== Brain phospholipids in Cre-positive versus Cre-negative Plp1-iCKO-Myrf mice, 6 weeks after tamoxifen ==

In Plp1-iCKO-Myrf mice, tamoxifen activates Cre in mature oligodendrocytes of Cre-positive animals and deletes Myrf, a transcription factor required to maintain myelin. This deletion triggers demyelination. Whole brains of Cre-positive mice were compared with those of tamoxifen-treated Cre-negative littermates, all on control chow.

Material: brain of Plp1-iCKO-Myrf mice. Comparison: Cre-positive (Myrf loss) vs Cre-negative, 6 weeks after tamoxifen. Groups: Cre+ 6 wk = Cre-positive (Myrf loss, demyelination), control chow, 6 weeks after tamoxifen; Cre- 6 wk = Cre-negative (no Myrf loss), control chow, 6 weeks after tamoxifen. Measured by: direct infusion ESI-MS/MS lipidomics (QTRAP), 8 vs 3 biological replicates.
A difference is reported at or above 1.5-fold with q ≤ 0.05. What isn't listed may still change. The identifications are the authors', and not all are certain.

Of 260 compounds compared, 21 were higher and 18 lower in “Cre+ 6 wk” than in “Cre- 6 wk”.

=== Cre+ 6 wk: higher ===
* PS O-38:4	23×, 8/8 agree
* PS 32:1	11×, 8/8 agree
* PE 34:3	6.8×, 7/7 agree
* PS O-40:4	4.1×, 8/8 agree
* PC 38:0	4.1×, 8/8 agree
* PS 36:4	3.8×, 8/8 agree
* PC O-34:3	2.8×, 8/8 agree
* PC 34:3	2.6×, 8/8 agree
* PS 34:2	2.5×, 8/8 agree
* PS O-36:1	2.4×, 8/8 agree
* PS O-36:2	2.3×, 8/8 agree
* PS 38:4	2.2×, 8/8 agree
* PS 38:5	2.2×, 8/8 agree
* PS 34:1	2.1×, 8/8 agree
* PS 36:3	2×, 8/8 agree
* PC O-36:4	1.9×, 8/8 agree
* PC O-34:2	1.7×, 8/8 agree
* PE 36:5	1.6×, 8/8 agree
* PC O-38:5	1.6×, 8/8 agree
* PC 36:5	1.5×, 8/8 agree

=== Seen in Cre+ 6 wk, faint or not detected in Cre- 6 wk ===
* PS O-40:3	7/8 replicates

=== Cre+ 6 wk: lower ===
* PI 38:1	5×, 7/7 agree
* PA 38:2	4.3×, 8/8 agree
* PI 36:1	2.8×, 8/8 agree
* PA 34:2	2.7×, 7/7 agree
* PE 40:2	2.6×, 8/8 agree
* PA 36:2	2.6×, 8/8 agree
* PE 38:2	2.6×, 8/8 agree
* PE O-38:3	2.4×, 8/8 agree
* PE 36:1	2×, 8/8 agree
* PA 34:1	1.9×, 8/8 agree
* PE O-38:2	1.9×, 8/8 agree
* PI 36:2	1.8×, 8/8 agree
* PI 38:2	1.8×, 8/8 agree
* PC 42:2	1.6×, 8/8 agree
* PE O-36:3	1.6×, 8/8 agree
* PE O-36:1	1.5×, 8/8 agree
* PC 40:2	1.5×, 8/8 agree
* PE 38:1	1.5×, 8/8 agree

The decreases are concentrated in ether-linked PE and in PE, PI and PA species with one or two double bonds, such as PI 38:1, PA 38:2 and PE O-38:3. These low-unsaturation species are typical of myelin membranes. The largest increases are in minor PS species such as PS O-38:4 and PS 32:1, which sit near the low end of the measured range, so their fold values are less precise.